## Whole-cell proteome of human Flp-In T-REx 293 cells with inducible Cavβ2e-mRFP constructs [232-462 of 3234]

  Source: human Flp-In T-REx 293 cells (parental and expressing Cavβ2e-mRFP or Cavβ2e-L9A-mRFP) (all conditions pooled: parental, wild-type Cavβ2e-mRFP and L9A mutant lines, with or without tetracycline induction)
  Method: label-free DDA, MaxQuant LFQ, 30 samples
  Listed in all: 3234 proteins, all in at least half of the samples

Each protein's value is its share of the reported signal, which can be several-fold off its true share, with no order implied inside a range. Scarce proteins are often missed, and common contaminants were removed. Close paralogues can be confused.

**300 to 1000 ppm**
Gene	Protein id	Protein
ACAT1	P24752	Acetyl-CoA acetyltransferase, mitochondrial
ACTR1A	P61163	Alpha-centractin
ACTR3	P61158	Actin-related protein 3
ADSL	P30566	Adenylosuccinate lyase
AHSA1	O95433	Activator of 90 kDa heat shock protein ATPase homolog 1
AK2	P54819	Adenylate kinase 2, mitochondrial
AKR1A1	P14550	Aldo-keto reductase family 1 member A1
AKR1B1	P15121	Aldo-keto reductase family 1 member B1
ALDH7A1	P49419	Alpha-aminoadipic semialdehyde dehydrogenase
ALYREF	Q86V81	THO complex subunit 4
ANKLE2	Q86XL3	Ankyrin repeat and LEM domain-containing protein 2
ANP32B	Q92688	Acidic leucine-rich nuclear phosphoprotein 32 family member B
ANP32E	Q9BTT0	Acidic leucine-rich nuclear phosphoprotein 32 family member E
ANXA5	P08758	Annexin A5
APEX1	P27695	DNA repair nuclease/redox regulator APEX1
ATIC	P31939	Bifunctional purine biosynthesis protein ATIC
ATP5F1D	P30049	ATP synthase F(1) complex subunit delta, mitochondrial
ATP5PD	O75947	ATP synthase peripheral stalk subunit d, mitochondrial
B3GAT3	O94766	Galactosylgalactosylxylosylprotein 3-beta-glucuronosyltransferase 3
BOLA2	Q9H3K6	BolA-like protein 2
CACYBP	Q9HB71	Calcyclin-binding protein
CANX	P27824	Calnexin
CAP1	Q01518	Adenylyl cyclase-associated protein 1
CARHSP1	Q9Y2V2	Calcium-regulated heat-stable protein 1
CBR1	P16152	Carbonyl reductase [NADPH] 1
CDC37	Q16543	Hsp90 co-chaperone Cdc37
CDK1	P06493	Cyclin-dependent kinase 1
CDKN2A	P42771	Cyclin-dependent kinase inhibitor 2A
CLIC1	O00299	Chloride intracellular channel protein 1
CORO1C	Q9ULV4	Coronin-1C
COX4I1	P13073	Cytochrome c oxidase subunit 4 isoform 1, mitochondrial
COX5A	P20674	Cytochrome c oxidase subunit 5A, mitochondrial
COX6B1	P14854	Cytochrome c oxidase subunit 6B1
CSNK2B	P67870	Casein kinase II subunit beta
CTPS1	P17812	CTP synthase 1
CTTN	Q14247	Src substrate cortactin
CUTA	O60888	Protein CutA
DARS1	P14868	Aspartate--tRNA ligase, cytoplasmic
DBI	P07108	Acyl-CoA-binding protein
DDB1	Q16531	DNA damage-binding protein 1
DDOST	P39656	Dolichyl-diphosphooligosaccharide--protein glycosyltransferase 48 kDa subunit
DDT/DDTL	P30046	D-dopachrome decarboxylase
DDX1	Q92499	ATP-dependent RNA helicase DDX1
DDX17	Q92841	Probable ATP-dependent RNA helicase DDX17
DDX27	Q96GQ7	Probable ATP-dependent RNA helicase DDX27
DDX3X	O00571	ATP-dependent RNA helicase DDX3X
DDX6	P26196	Probable ATP-dependent RNA helicase DDX6
DHX15	O43143	ATP-dependent RNA helicase DHX15
DNAJA1	P31689	DnaJ homolog subfamily A member 1
DYNC1H1	Q14204	Cytoplasmic dynein 1 heavy chain 1
ECHS1	P30084	Enoyl-CoA hydratase, mitochondrial
EDF1	O60869	Endothelial differentiation-related factor 1
EFTUD2	Q15029	116 kDa U5 small nuclear ribonucleoprotein component
EIF1AX/EIF1AY	P47813	Eukaryotic translation initiation factor 1A, X-chromosomal
EIF2S3/EIF2S3B	P41091	Eukaryotic translation initiation factor 2 subunit 3
EIF3A	Q14152	Eukaryotic translation initiation factor 3 subunit A
EIF3B	P55884	Eukaryotic translation initiation factor 3 subunit B
EIF3D	O15371	Eukaryotic translation initiation factor 3 subunit D
EIF3E	P60228	Eukaryotic translation initiation factor 3 subunit E
EIF3G	O75821	Eukaryotic translation initiation factor 3 subunit G
EIF3K	Q9UBQ5	Eukaryotic translation initiation factor 3 subunit K
EIF3M	Q7L2H7	Eukaryotic translation initiation factor 3 subunit M
EIF4A3	P38919	Eukaryotic initiation factor 4A-III
EIF4H	Q15056	Eukaryotic translation initiation factor 4H
EIF6	P56537	Eukaryotic translation initiation factor 6
ELOB	Q15370	Elongin-B
EPB41	P11171	Protein 4.1
EPRS1	P07814	Bifunctional glutamate/proline--tRNA ligase
ERH	P84090	Enhancer of rudimentary homolog
EWSR1	Q01844	RNA-binding protein EWS
EZR	P15311	Ezrin
FAU	P62861	Ubiquitin-like FUBI-ribosomal protein eS30 fusion protein
FEN1	P39748	Flap endonuclease 1
FKBP1A	P62942	Peptidyl-prolyl cis-trans isomerase FKBP1A
FSCN1	Q16658	Fascin
FUBP1	Q96AE4	Far upstream element-binding protein 1
G3BP1	Q13283	Ras GTPase-activating protein-binding protein 1
GDI1	P31150	Rab GDP dissociation inhibitor alpha
GLUD1/GLUD2	P00367	Glutamate dehydrogenase 1, mitochondrial
GMPS	P49915	GMP synthase [glutamine-hydrolyzing]
GSTO1	P78417	Glutathione S-transferase omega-1
H2AC18/H2AC20	Q6FI13	Histone H2A type 2-A
HACD3	Q9P035	Very-long-chain (3R)-3-hydroxyacyl-CoA dehydratase 3
HDGF	P51858	Hepatoma-derived growth factor
HMGB2	P26583	High mobility group protein B2
HNRNPDL	O14979	Heterogeneous nuclear ribonucleoprotein D-like
HNRNPH3	P31942	Heterogeneous nuclear ribonucleoprotein H3
HNRNPR	O43390	Heterogeneous nuclear ribonucleoprotein R
HSD17B10	Q99714	3-hydroxyacyl-CoA dehydrogenase type-2
HSPA5	P11021	Endoplasmic reticulum chaperone BiP
HSPH1	Q92598	Heat shock protein 105 kDa
IGF2BP1	Q9NZI8	Insulin-like growth factor 2 mRNA-binding protein 1
ILF3	Q12906	Interleukin enhancer-binding factor 3
IMPDH2	P12268	Inosine-5'-monophosphate dehydrogenase 2
JPT1	Q9UK76	Jupiter microtubule associated homolog 1
KHSRP	Q92945	Far upstream element-binding protein 2
KPNA4	O00629	Importin subunit alpha-3
LARS1	Q9P2J5	Leucine--tRNA ligase, cytoplasmic
LCP1	P13796	Plastin-2
LRRC59	Q96AG4	Leucine-rich repeat-containing protein 59
LTA4H	P09960	Leukotriene A-4 hydrolase
LUC7L3	O95232	Luc7-like protein 3
MACROH2A1	O75367	Core histone macro-H2A.1
MAGOH/MAGOHB	P61326	Protein mago nashi homolog
MAPRE1	Q15691	Microtubule-associated protein RP/EB family member 1
MARCKS	P29966	Myristoylated alanine-rich C-kinase substrate
MARCKSL1	P49006	MARCKS-related protein
MCM4	P33991	DNA replication licensing factor MCM4
MCM7	P33993	DNA replication licensing factor MCM7
MDH1	P40925	Malate dehydrogenase, cytoplasmic
MIF	P14174	Macrophage migration inhibitory factor
MTPN	P58546	Myotrophin
MYH10	P35580	Myosin-10
MYH9	P35579	Myosin-9
NAMPT	P43490	Nicotinamide phosphoribosyltransferase
NAP1L1	P55209	Nucleosome assembly protein 1-like 1
NASP	P49321	Nuclear autoantigenic sperm protein
NDUFAB1	O14561	Acyl carrier protein, mitochondrial
NPEPPS	P55786	Puromycin-sensitive aminopeptidase
NUDC	Q9Y266	Nuclear migration protein nudC
NUDT21	O43809	Cleavage and polyadenylation specificity factor subunit 5
OLA1	Q9NTK5	Obg-like ATPase 1
PABPC1	P11940	Polyadenylate-binding protein 1
PAFAH1B2	P68402	Platelet-activating factor acetylhydrolase IB subunit alpha2
PDIA6	Q15084	Protein disulfide-isomerase A6
PFAS	O15067	Phosphoribosylformylglycinamidine synthase
PFDN5	Q99471	Prefoldin subunit 5
PLS3	P13797	Plastin-3
PRDX4	Q13162	Peroxiredoxin-4
PRMT1	Q99873	Protein arginine N-methyltransferase 1
PRPF8	Q6P2Q9	Pre-mRNA-processing-splicing factor 8
PRPS1	P60891	Ribose-phosphate pyrophosphokinase 1
PSAP	P07602	Prosaposin
PSAT1	Q9Y617	Phosphoserine aminotransferase
PSIP1	O75475	PC4 and SFRS1-interacting protein
PSMA1	P25786	Proteasome subunit alpha type-1
PSMA2	P25787	Proteasome subunit alpha type-2
PSMA6	P60900	Proteasome subunit alpha type-6
PSMA7	O14818	Proteasome subunit alpha type-7
PSMB1	P20618	Proteasome subunit beta type-1
PSMB2	P49721	Proteasome subunit beta type-2
PSMB3	P49720	Proteasome subunit beta type-3
PSMB7	Q99436	Proteasome subunit beta type-7
PSMC4	P43686	26S proteasome regulatory subunit 6B
PSMC5	P62195	26S proteasome regulatory subunit 8
PSMD13	Q9UNM6	26S proteasome non-ATPase regulatory subunit 13
PSMD14	O00487	26S proteasome non-ATPase regulatory subunit 14
PSMD2	Q13200	26S proteasome non-ATPase regulatory subunit 2
PTMS	P20962	Parathymosin
PYGL	P06737	Glycogen phosphorylase, liver form
RANGAP1	P46060	Ran GTPase-activating protein 1
RBM8A	Q9Y5S9	RNA-binding protein 8A
RCC1	P18754	Regulator of chromosome condensation
RHOA	P61586	Transforming protein RhoA
RPA2	P15927	Replication protein A 32 kDa subunit
RPA3	P35244	Replication protein A 14 kDa subunit
RPL13A	P40429	Large ribosomal subunit protein uL13
RPL14	P50914	Large ribosomal subunit protein eL14
RPL15	P61313	Large ribosomal subunit protein eL15
RPL18	Q07020	Large ribosomal subunit protein eL18
RPL18A	Q02543	Large ribosomal subunit protein eL20
RPL19	P84098	Large ribosomal subunit protein eL19
RPL24	P83731	Large ribosomal subunit protein eL24
RPL27	P61353	Large ribosomal subunit protein eL27
RPL31	P62899	Large ribosomal subunit protein eL31
RPL35	P42766	Large ribosomal subunit protein uL29
RPL36	Q9Y3U8	Large ribosomal subunit protein eL36
RPL37A	P61513	Large ribosomal subunit protein eL43
RPL38	P63173	Large ribosomal subunit protein eL38
RPL39/RPL39P5	P62891	Large ribosomal subunit protein eL39
RPL7A	P62424	Large ribosomal subunit protein eL8
RPL8	P62917	Large ribosomal subunit protein uL2
RPL9	P32969	Large ribosomal subunit protein uL6
RPS14	P62263	Small ribosomal subunit protein uS11
RPS15	P62841	Small ribosomal subunit protein uS19
RPS15A	P62244	Small ribosomal subunit protein uS8
RPS21	P63220	Small ribosomal subunit protein eS21
RPS23	P62266	Small ribosomal subunit protein uS12
RPS27	P42677	Small ribosomal subunit protein eS27
RPS29	P62273	Small ribosomal subunit protein uS14
RPS6	P62753	Small ribosomal subunit protein eS6
RPS8	P62241	Small ribosomal subunit protein eS8
RPS9	P46781	Small ribosomal subunit protein uS4
RUVBL1	Q9Y265	RuvB-like 1
RUVBL2	Q9Y230	RuvB-like 2
SAE1	Q9UBE0	SUMO-activating enzyme subunit 1
SF1	Q15637	Splicing factor 1
SF3B1	O75533	Splicing factor 3B subunit 1
SF3B2	Q13435	Splicing factor 3B subunit 2
SFXN1	Q9H9B4	Sideroflexin-1
SHMT2	P34897	Serine hydroxymethyltransferase, mitochondrial
SKP1	P63208	S-phase kinase-associated protein 1
SLC25A6	P12236	ADP/ATP translocase 3
SND1	Q7KZF4	Staphylococcal nuclease domain-containing protein 1
SNRNP200	O75643	U5 small nuclear ribonucleoprotein 200 kDa helicase
SNRPC	P09234	U1 small nuclear ribonucleoprotein C
SNRPD1	P62314	Small nuclear ribonucleoprotein Sm D1
SNRPD2	P62316	Small nuclear ribonucleoprotein Sm D2
SNRPD3	P62318	Small nuclear ribonucleoprotein Sm D3
SNRPF	P62306	Small nuclear ribonucleoprotein F
SNU13	P55769	NHP2-like protein 1
SRM	P19623	Spermidine synthase
SRP72	O76094	Signal recognition particle subunit SRP72
SRP9	P49458	Signal recognition particle 9 kDa protein
SRSF10	O75494	Serine/arginine-rich splicing factor 10
SRSF2	Q01130	Serine/arginine-rich splicing factor 2
SSB	P05455	Lupus La protein
SSBP1	Q04837	Single-stranded DNA-binding protein, mitochondrial
SSR4	P51571	Translocon-associated protein subunit delta
SSRP1	Q08945	FACT complex subunit SSRP1
ST13/ST13P4/ST13P5	P50502	Hsc70-interacting protein
STRAP	Q9Y3F4	Serine-threonine kinase receptor-associated protein
TAF15	Q92804	TATA-binding protein-associated factor 2N
TALDO1	P37837	Transaldolase
TKT	P29401	Transketolase
TNPO1	Q92973	Transportin-1
TOMM22	Q9NS69	Mitochondrial import receptor subunit TOM22 homolog
TRA2B	P62995	Transformer-2 protein homolog beta
TRAP1	Q12931	Heat shock protein 75 kDa, mitochondrial
TUFM	P49411	Elongation factor Tu, mitochondrial
TXNDC5	Q8NBS9	Thioredoxin domain-containing protein 5
U2AF1	Q01081	Splicing factor U2AF 35 kDa subunit
UBA2	Q9UBT2	SUMO-activating enzyme subunit 2
UBE2L3	P68036	Ubiquitin-conjugating enzyme E2 L3
UBE2N	P61088	Ubiquitin-conjugating enzyme E2 N
USP5	P45974	Ubiquitin carboxyl-terminal hydrolase 5
VCL	P18206	Vinculin
VDAC3	Q9Y277	Non-selective voltage-gated ion channel VDAC3
WARS1	P23381	Tryptophan--tRNA ligase, cytoplasmic
XPO1	O14980	Exportin-1
YBX3	P16989	Y-box-binding protein 3